Zea mays ZEAMMB73_Zm00001d030859, Serine hydroxymethyltransferase [A0A1D6KEP0]

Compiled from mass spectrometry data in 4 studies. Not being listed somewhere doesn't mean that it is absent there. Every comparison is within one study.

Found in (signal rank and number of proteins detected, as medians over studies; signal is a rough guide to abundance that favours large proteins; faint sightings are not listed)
leaf | #1000 of 1600 (2 studies, 930 to 1100)
root | #1300 of 2200 (1 study)

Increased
callus induced from mature embryo (one month) vs mature embryo — callus induced in culture from mature zygotic embryos of maize Tuxpeño VS-535 vs mature zygotic embryos of maize Tuxpeño VS-535 — 2.1× (n=3)